Nucleolar and spindle associated protein 1 (NUSAP1) in Chlorocebus sabaeus

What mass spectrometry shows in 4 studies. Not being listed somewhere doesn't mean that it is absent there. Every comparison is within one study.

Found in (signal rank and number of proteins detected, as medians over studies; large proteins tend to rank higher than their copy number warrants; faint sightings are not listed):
* COS-7 cells [#1900 of 7900 (1 study)]
* Vero E6 cells (Chlorocebus sabaeus with Severe acute respiratory syndrome coronavirus 2) [#2000 of 4400 (3 studies, 1100 to 3100)]

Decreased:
* SARS-CoV-2 infection (24 h) vs mock — Vero E6 African green monkey kidney cells — 1.8× (n=3)